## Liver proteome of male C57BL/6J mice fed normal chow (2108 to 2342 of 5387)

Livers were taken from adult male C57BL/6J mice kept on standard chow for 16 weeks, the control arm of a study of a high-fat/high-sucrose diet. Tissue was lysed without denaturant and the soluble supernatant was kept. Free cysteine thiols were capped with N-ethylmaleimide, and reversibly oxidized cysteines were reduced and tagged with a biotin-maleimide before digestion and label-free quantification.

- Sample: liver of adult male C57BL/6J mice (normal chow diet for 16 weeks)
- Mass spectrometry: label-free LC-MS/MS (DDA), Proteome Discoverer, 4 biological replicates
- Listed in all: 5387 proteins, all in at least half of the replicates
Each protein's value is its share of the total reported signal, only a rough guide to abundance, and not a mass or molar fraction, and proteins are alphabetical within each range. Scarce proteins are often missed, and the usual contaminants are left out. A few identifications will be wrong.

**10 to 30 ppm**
- 1810009N02Rik (Uncharacterized protein)
- 2810459M11Rik (C2orf72-like C-terminal domain-containing protein)
- Abcf3 (ATP-binding cassette sub-family F member 3)
- Abraxas2 (BRISC complex subunit)
- Acbd3 (Acyl-Coenzyme A binding domain containing 3)
- Acin1 (Apoptotic chromatin condensation inducer in the nucleus)
- Acot2 (Acyl-coenzyme A thioesterase 2, mitochondrial)
- Acot4 (Acyl-CoA thioesterase 4)
- Acp5 (Tartrate-resistant acid phosphatase type 5)
- Adprs (ADP-ribosylhydrolase ARH3)
- Akap8 (A kinase (PRKA) anchor protein 8)
- Akt1s1 (Proline-rich AKT1 substrate 1)
- Alg2 (Alpha-1,3/1,6-mannosyltransferase ALG2)
- Ampd2 (AMP deaminase 2)
- Apoa5 (Apolipoprotein A-V)
- Arfip1 (Arfaptin-1)
- Arhgef1 (Rho guanine nucleotide exchange factor (GEF) 1)
- Arhgef12 (Rho guanine nucleotide exchange factor 12)
- Arl1 (ADP-ribosylation factor-like protein 1)
- Arl3 (ADP-ribosylation factor-like protein 3)
- Arpc1a (Actin-related protein 2/3 complex subunit 1A)
- Arpc1b (Actin-related protein 2/3 complex subunit)
- Atg16l1 (Autophagy-related 16-like 1 gamma)
- Atp6v1f (V-type proton ATPase subunit F)
- Atp6v1h (V-type proton ATPase subunit H)
- Aup1 (CUE domain-containing protein)
- Baiap2 (Brain-specific angiogenesis inhibitor 1-associated protein 2)
- Baiap2l1 (BAR/IMD domain-containing adapter protein 2-like 1)
- Bax (Apoptosis regulator BAX)
- Bche (Cholinesterase)
- Bcs1l (Mitochondrial chaperone BCS1)
- Bub3 (Mitotic checkpoint protein BUB3)
- C2cd2 (C2 domain-containing protein 2)
- C8b (Complement component C8 beta chain)
- Ca14 (Carbonic anhydrase 14)
- Casp6 (Caspase-6)
- Cd2ap (CD2-associated protein)
- Cdh1 (Cadherin 1)
- Chmp2b (Charged multivesicular body protein 2b)
- Ciapin1 (Anamorsin)
- Ckap5 (Cytoskeleton-associated protein 5)
- Clasp2 (Clasp2 protein)
- Cnpy3 (Protein canopy homolog 3)
- Coro1a (Coronin)
- Cox20 (Cytochrome c oxidase assembly protein COX20, mitochondrial)
- Cpn1 (Carboxypeptidase N catalytic chain)
- Cpn2 (Carboxypeptidase N subunit 2)
- Cpne1 (Copine-1)
- Csk (Tyrosine-protein kinase CSK)
- Csnk2a1 (Casein kinase II subunit alpha)
- Ctsa (Carboxypeptidase)
- Ctsl (Procathepsin L)
- Dcaf8 (DDB1- and CUL4-associated factor 8)
- Dek (Protein DEK)
- Deptor (Depdc6-001)
- Dgat1 (Diacylglycerol O-acyltransferase 1)
- Dhrs7l (Predicted gene 4756)
- Dhx29 (ATP-dependent RNA helicase DHX29)
- Dhx9 (RNA helicase)
- Dnajc19 (Mitochondrial import inner membrane translocase subunit TIM14)
- Dpm1 (Dolichol-phosphate mannosyltransferase subunit 1)
- Ecsit (Evolutionarily conserved signaling intermediate in Toll pathway, mitochondrial)
- Eif2b4 (Eukaryotic translation initiation factor 2B, subunit 4 delta)
- Eif2d (Eukaryotic translation initiation factor 2D)
- Ewsr1 (Ewing sarcoma breakpoint region 1)
- Exoc1 (Exocyst complex component 1)
- Exoc5 (Exocyst complex component 5)
- Fads1 (Acyl-CoA (8-3)-desaturase)
- Fam136a (Protein FAM136A)
- Fam98b (Protein FAM98B)
- Fbxo22 (F-box only protein 22)
- Fbxo3 (F-box only protein 3)
- Fcgr2b (Fc receptor, IgG, low affinity IIb)
- Fgl1 (Fibrinogen-like protein 1)
- Fxr1 (RNA-binding protein FXR1)
- Gcc2 (GRIP and coiled-coil domain-containing protein 2)
- Gga1 (ADP-ribosylation factor-binding protein GGA1)
- Ghitm (Growth hormone-inducible transmembrane protein)
- Gnai3 (Guanine nucleotide-binding protein G(i) subunit alpha-3)
- Golim4 (Golgi integral membrane protein 4)
- Gtf2i (General transcription factor II-I)
- Gvin1 (GTPase, very large interferon inducible 1)
- Hbs1l (HBS1-like protein)
- Hexb (Beta-hexosaminidase subunit beta)
- Hmbs (Porphobilinogen deaminase)
- Hnrnpa0 (Heterogeneous nuclear ribonucleoprotein A0)
- Hnrnpc (RRM domain-containing protein)
- Hnrnpl (Heterogeneous nuclear ribonucleoprotein L)
- Hspb8 (Heat shock protein beta-8)
- Iba57 (Iron-sulfur cluster assembly factor IBA57, mitochondrial)
- Ifi204 (Interferon-activable protein 204)
- Irf3 (Interferon regulatory factor 3)
- Jchain (Immunoglobulin J chain)
- Kcmf1 (E3 ubiquitin-protein ligase KCMF1)
- Kpna4 (Karyopherin (importin) alpha 4)
- Larp4 (La ribonucleoprotein domain family, member 4)
- Larp4b (La-related protein 4B)
- Lars2 (leucine--tRNA ligase)
- Lin7c (Protein lin-7 homolog C)
- Lnpk (Endoplasmic reticulum junction formation protein lunapark)
- Lpp (Lipoma-preferred partner homolog)
- Luc7l3 (Luc7-like protein 3)
- Lyplal1 (palmitoyl-protein hydrolase)
- Map2k3 (Protein kinase domain-containing protein)
- Mapk3 (Mitogen-activated protein kinase 3)
- Mapre1 (Uncharacterized protein)
- Mcee (Methylmalonyl-CoA epimerase, mitochondrial)
- Mcfd2 (Multiple coagulation factor deficiency 2 isoform 1)
- Mdp1 (Magnesium-dependent phosphatase 1)
- Mfn2 (Dynamin-type G domain-containing protein)
- Mien1 (Migration and invasion enhancer 1)
- Mipep (Mitochondrial intermediate peptidase)
- Mix23 (Protein MIX23)
- Mocos (Molybdenum cofactor sulfurase)
- Mocs3 (Adenylyltransferase and sulfurtransferase MOCS3)
- Mrpl11 (Large ribosomal subunit protein uL11m)
- Mrpl2 (Large ribosomal subunit protein uL2m)
- Mrpl21 (Large ribosomal subunit protein bL21m)
- Mrpl24 (Large ribosomal subunit protein uL24m)
- Mrpl43 (Large ribosomal subunit protein mL43)
- Mrps30 (Large ribosomal subunit protein mL65)
- Mtif2 (Translation initiation factor IF-2, mitochondrial)
- Mtus1 (Mitochondrial tumor suppressor 1)
- Mtx2 (Metaxin-2)
- Mvd (Diphosphomevalonate decarboxylase)
- Myo6 (Unconventional myosin-VI)
- Nceh1 (Neutral cholesterol ester hydrolase 1)
- Ncstn (Nicastrin)
- ND5 (NADH-ubiquinone oxidoreductase chain 5)
- Ndufa3 (NADH dehydrogenase [ubiquinone] 1 alpha subcomplex subunit 3)
- Ndufaf1 (Complex I intermediate-associated protein 30, mitochondrial)
- Ndufv3 (NADH dehydrogenase [ubiquinone] flavoprotein 3, mitochondrial)
- Ngly1 (Peptide-N(4)-(N-acetyl-beta-glucosaminyl)asparagine amidase)
- Ngp (Neutrophilic granule protein)
- Nhlrc2 (NHL repeat containing 2)
- Nnmt (Nicotinamide N-methyltransferase)
- Npc1 (NPC intracellular cholesterol transporter 1)
- Nt5c3a (Cytosolic 5'-nucleotidase 3A)
- Nub1 (Negative regulator of ubiquitin-like proteins 1)
- Nudt4 (diphosphoinositol-polyphosphate diphosphatase)
- Nudt8 (Mitochondrial coenzyme A diphosphatase NUDT8)
- Numb (Protein numb homolog)
- Pabpn1 (Poly(A) binding protein, nuclear 1)
- Pak2 (Serine/threonine-protein kinase PAK 2)
- Pcnp (PEST proteolytic signal-containing nuclear protein)
- Pdcd10 (Programmed cell death protein 10)
- Pex16 (Peroxisomal membrane protein PEX16)
- Pex19 (Peroxisomal biogenesis factor 19)
- Pex26 (Peroxisome assembly protein 26)
- Pfdn2 (Prefoldin subunit 2)
- Pfkm (ATP-dependent 6-phosphofructokinase, muscle type)
- Phkb (Phosphorylase b kinase regulatory subunit beta)
- Pla2g15 (Lysosomal phospholipase A and acyltransferase)
- Plbd1 (Phospholipase B-like)
- Ppox (Protoporphyrinogen oxidase)
- Ppp1ca (Serine/threonine-protein phosphatase PP1-alpha catalytic subunit)
- Ppp4r2 (Protein phosphatase 4, regulatory subunit 2)
- Ppp6c (Serine/threonine-protein phosphatase 6 catalytic subunit)
- Ppp6r1 (SAPS domain family, member 1)
- Prkaa2 (5'-AMP-activated protein kinase catalytic subunit alpha-2)
- Prpf8 (Pre-mRNA-processing-splicing factor 8)
- Prune1 (Exopolyphosphatase PRUNE1)
- Psmb10 (Proteasome subunit beta type-10)
- Psme4 (Proteasome activator complex subunit 4)
- Ptpn11 (Tyrosine-protein phosphatase non-receptor type 11)
- Pxn (Paxillin)
- Pygb (Alpha-1,4 glucan phosphorylase)
- Q8C168 (Acyl-coenzyme A oxidase)
- Rabep2 (Rab GTPase-binding effector protein 2)
- Rap1gds1 (Rap1 GTPase-GDP dissociation stimulator 1)
- Rbm3 (RNA-binding protein 3)
- Rbm8a (RNA-binding protein 8A)
- Rbpms (RNA-binding protein with multiple splicing)
- Rdh14 (Retinol dehydrogenase 14 (All-trans and 9-cis))
- Rdh9 (Cis-retinol/androgen dehydrogenase type 3)
- Rela (Transcription factor p65)
- Retreg3 (Reticulophagy regulator 3)
- Rhot1 (Mitochondrial Rho GTPase 1)
- Rnf114 (E3 ubiquitin-protein ligase RNF114)
- Rock2 (Rho-associated protein kinase 2)
- Rufy3 (RUN and FYVE domain containing 3)
- S100a1 (Protein S100)
- Safb (Scaffold attachment factor B)
- Scrib (Protein scribble homolog)
- Sdhc (Succinate dehydrogenase cytochrome b560 subunit, mitochondrial)
- Sdsl (Serine dehydratase-like)
- Sec61b (Protein transport protein Sec61 subunit beta)
- Sf3a1 (Splicing factor 3A subunit 1)
- Sirt3 (NAD-dependent protein deacetylase sirtuin-3)
- Skic8 (Superkiller complex protein 8)
- Slc25a21 (Mitochondrial 2-oxodicarboxylate carrier)
- Slc25a25 (Mitochondrial adenyl nucleotide antiporter SLC25A25)
- Smc3 (Structural maintenance of chromosomes protein 3)
- Snap29 (Synaptosomal-associated protein 29)
- Snrnp70 (U1 small nuclear ribonucleoprotein 70 kDa)
- Snrpa (U1 small nuclear ribonucleoprotein A)
- Snx1 (Sorting nexin-1)
- Snx12 (Sorting nexin 12)
- Sorbs2 (NArgBP2)
- Srp19 (Signal recognition particle 19 kDa protein)
- Srrm1 (Serine/arginine repetitive matrix protein 1)
- Stab2 (Scavenger receptor FEEL-2a)
- Stx12 (t-SNARE coiled-coil homology domain-containing protein)
- Supt16 (FACT complex subunit)
- Supv3l1 (ATP-dependent RNA helicase SUPV3L1, mitochondrial)
- Swap70 (Switch-associated protein 70)
- Tagln (Transgelin)
- Tapbpl (Tapasin-related protein)
- Tbcb (Tubulin-folding cofactor B)
- Tgoln1 (Trans-Golgi network integral membrane protein 1)
- Them4 (Acyl-coenzyme A thioesterase THEM4)
- Thop1 (Thimet oligopeptidase 1)
- Tiprl (TIP41-like protein)
- Tlcd4 (TLC domain-containing protein 4)
- Tmem11 (Transmembrane protein 11, mitochondrial)
- Tns1 (Tensin 1)
- Tomm20 (Mitochondrial import receptor subunit TOM20 homolog)
- Tpd52 (Tumor protein D52)
- Trabd (TraB domain-containing protein)
- Triobp (TRIO and F-actin-binding protein)
- Trmt112 (Multifunctional methyltransferase subunit TRM112-like protein)
- Tsfm (Elongation factor Ts, mitochondrial)
- Tsg101 (Tumor susceptibility gene 101 protein)
- Ttll12 (Tubulin--tyrosine ligase-like protein 12)
- Tuba1a (Tubulin alpha-1A chain)
- Uba6 (Ubiquitin-like modifier-activating enzyme 6)
- Ugt1a5 (UDP-glucuronosyltransferase)
- Usp7 (Ubiquitin carboxyl-terminal hydrolase 7)
- Vamp8 (Vesicle-associated membrane protein 8)
- Vbp1 (Prefoldin subunit 3)
- Vps29 (Vacuolar protein sorting-associated protein 29)
- Vps36 (Vacuolar protein-sorting-associated protein 36)
- Vti1b (Vesicle transport through interaction with t-SNAREs 1B)
- Xrn2 (5'-3' exoribonuclease 2)
- Yars2 (Tyrosine--tRNA ligase, mitochondrial)